NCK2 (Cytoplasmic protein), Cavia porcellus

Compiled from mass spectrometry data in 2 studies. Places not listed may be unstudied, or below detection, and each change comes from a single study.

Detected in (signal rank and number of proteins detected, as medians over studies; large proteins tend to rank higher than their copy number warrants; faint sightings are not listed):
- choroid; rank 2200 of 6700 (1 study)
- sclera; rank 3300 of 6100 (1 study)

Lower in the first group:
- aortic constriction plus isoproterenol heart failure vs sham control [left ventricle free wall of guinea pig hearts]: 1.3× (n=4)
- albino vs pigmented guinea pigs, both hyperopic [retina of postnatal day 14 guinea pigs]: 1.3×